# TREMBL:Q1RMK2 – (Bos taurus) IGHM protein in Homo sapiens

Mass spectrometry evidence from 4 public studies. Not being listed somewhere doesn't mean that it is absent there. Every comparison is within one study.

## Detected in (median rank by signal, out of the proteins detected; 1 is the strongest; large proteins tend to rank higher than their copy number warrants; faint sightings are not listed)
LS174T cells — #3400 of 6000 (1 study)

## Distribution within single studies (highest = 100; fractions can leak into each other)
stromal vascular fraction 100
NOMO-1 cells 100, MOLM-16 cells 51, K562 cells 31

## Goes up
chronic heat stress 39 °C for 1 day vs 37 °C, wild type, in human HEK293T cells: 2.3x (n=3)